== Arabidopsis thaliana RGP2 UDP-arabinopyranose mutase 2 ==

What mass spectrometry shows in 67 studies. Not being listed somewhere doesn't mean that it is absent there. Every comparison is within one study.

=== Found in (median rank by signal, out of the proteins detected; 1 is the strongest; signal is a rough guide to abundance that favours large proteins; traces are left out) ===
• cell suspension culture — rank 45 of 4800 (1 study)
• leaf epidermis (Arabidopsis thaliana with Fusarium graminearum) — rank 150 of 3600 (1 study)
• leaf epidermis — rank 160 of 3700 (1 study)
• cultured cells — rank 180 of 3500 (3 studies, 80 to 810)
• root — rank 220 of 4800 (7 studies, 66 to 1900)
• leaf trichomes — rank 140 of 940 (1 study)
• whole plant — rank 500 of 4600 (5 studies, 82 to 1500)
• rosette — rank 370 of 2500 (5 studies, 200 to 920)
• seedling (Arabidopsis thaliana with Actinacidiphila bryophytorum) — rank 380 of 2400 (1 study)
• mature pollen — rank 500 of 3700 (1 study)
• seedling (Arabidopsis thaliana with Actinacidiphila cocklensis) — rank 410 of 2400 (1 study)
• seedling — rank 630 of 3800 (19 studies, middle half 480 to 920)
• shoot — rank 690 of 4400 (5 studies, 240 to 1300)
• seed — rank 510 of 1400 (3 studies, 160 to 660)
• leaf — rank 690 of 2600 (13 studies, middle half 420 to 1000)

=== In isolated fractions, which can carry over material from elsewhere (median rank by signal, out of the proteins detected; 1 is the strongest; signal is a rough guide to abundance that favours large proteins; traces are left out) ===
• cell suspension culture, soluble fraction — rank 54 of 6000 (1 study)
• hypocotyl, membranes — rank 30 of 910 (1 study)
• cotyledon, soluble fraction — rank 84 of 1800 (1 study)
• hypocotyl, cytosol — rank 190 of 2900 (1 study)
• leaf apoplast, apoplastic fluid (Arabidopsis thaliana with Albugo candida) — rank 310 of 2000 (1 study)
• leaf, apoplastic fluid — rank 260 of 1300 (1 study)
• leaf apoplast, apoplastic fluid — rank 320 of 1800 (1 study)
• root, plasma membrane — rank 600 of 4800 (1 study)
• leaf apoplast, apoplastic fluid (Arabidopsis thaliana with Albugo laibachii) — rank 410 of 2000 (1 study)
• seed, monosomes — rank 850 of 6300 (1 study)
• inflorescence, nuclei-enriched extract — rank 760 of 3200 (1 study)
• leaf, membranes — rank 700 of 2600 (1 study)
• seed, polysomes — rank 1100 of 6400 (1 study)

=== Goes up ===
• rosette leaves of hydroponically grown Arabidopsis thaliana Col-0 plants | simultaneous copper and iron deficiency vs control | 1.7× (n=4)
• leaves of 28-day-old Arabidopsis thaliana plants | pNHP1 line vs wild type | 1.7× (n=3)
• leaves of 28-day-old Arabidopsis thaliana plants | pNHP2 line vs wild type | 1.8× (n=3)
• seedlings of Arabidopsis thaliana Col-0 | 150 mM NaCl for 2 days vs untreated, in Col-0 | 5× (n=3)
• Arabidopsis thaliana plants | carbon starvation vs control with carbon, in atg5 knockout | 1.5× (n=4)
• Arabidopsis thaliana plants | nitrogen starvation vs control with nitrogen, in atg5 knockout | 1.5× (n=4)

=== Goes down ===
• seeds of Arabidopsis thaliana Col-0 | 72 h vs 48 h after imbibition | 2.3× (n=3)
• whole seedlings of Arabidopsis thaliana Col-0 grown 3 days in the dark | 96 h white light vs 0 h (etiolated) | 1.6× (n=3)

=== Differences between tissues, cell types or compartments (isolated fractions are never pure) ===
• Arabidopsis thaliana | purified trichomes vs trichome-depleted leaf | 3× higher (n=4)

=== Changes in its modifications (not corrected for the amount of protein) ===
• K359 ubiquitination (K-ε-GG) (Q9LFW1): 10-day-old Arabidopsis thaliana seedlings | dexamethasone (10 µM, 6 h, VND7 induction) vs mock, in VND7-VP16-GR line | 2× higher (n=4)